== Uncharacterized protein (CAST), Gallus gallus [A0A3Q2U6J9] ==

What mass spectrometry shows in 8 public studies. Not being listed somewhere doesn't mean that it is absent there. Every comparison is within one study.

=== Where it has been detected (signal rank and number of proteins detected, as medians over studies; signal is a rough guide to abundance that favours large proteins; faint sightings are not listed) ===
- bursa of Fabricius (Gallus gallus with Reticuloendotheliosis virus); #270 of 5600 (1 study)
- embryonic fibroblasts; #220 of 2300 (1 study)
- skeletal muscle; #390 of 1000 (1 study)
- midbrain; #1900 of 5800 (1 study)
- chondrogenic micromass culture; #2900 of 5900 (1 study)
- DT40 cells; #4200 of 6100 (1 study)

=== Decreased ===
- day 6 vs day 1 of chondrogenic culture — chondrogenic micromass cultures from chicken embryonic limb bud chondroprogenitor cells — 2.5-fold (n=3)

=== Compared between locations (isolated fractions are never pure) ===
- migrasomes (collagen) vs cell body — Gallus gallus embryo cells — 2-fold lower (n=3)
- migrasomes (trypsin) vs cell body — Gallus gallus embryo cells — 2.6-fold lower (n=2)

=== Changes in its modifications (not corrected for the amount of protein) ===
- S236 phosphorylation (A0A3Q2U6J9): 4 h incubation at 37.8 °C vs diapause — chicken embryos (blastoderm) — 1.5-fold lower (n=3)
- S676+S677 phosphorylation (A0A3Q2U6J9): diapause (cold storage at 16 °C for about a week) vs fresh — chicken embryos (blastoderm) — 1.4-fold higher (n=3)
- S676+S677 phosphorylation (A0A3Q2U6J9): 4 h incubation at 37.8 °C vs diapause — chicken embryos (blastoderm) — 1.6-fold lower (n=3)
- S677 phosphorylation (A0A3Q2U6J9): cold storage at 16 °C for 1 day vs fresh — chicken embryos (blastoderm) — 1.6-fold lower (n=3)
- S677 phosphorylation (A0A3Q2U6J9): diapause (cold storage at 16 °C for about a week) vs fresh — chicken embryos (blastoderm) — 1.9-fold lower (n=3)
- S710 phosphorylation (A0A3Q2U6J9): diapause (cold storage at 16 °C for about a week) vs fresh — chicken embryos (blastoderm) — 1.6-fold higher (n=3)
- S710 phosphorylation (A0A3Q2U6J9): 4 h incubation at 37.8 °C vs diapause — chicken embryos (blastoderm) — 1.7-fold lower (n=3)
- T268 phosphorylation (A0A3Q2U6J9): cold storage at 16 °C for 1 day vs fresh — chicken embryos (blastoderm) — 1.4-fold lower (n=3)
- T268 phosphorylation (A0A3Q2U6J9): diapause (cold storage at 16 °C for about a week) vs fresh — chicken embryos (blastoderm) — 1.4-fold lower (n=3)
- T268 phosphorylation (A0A3Q2U6J9): 4 h incubation at 37.8 °C vs diapause — chicken embryos (blastoderm) — 1.3-fold higher (n=3)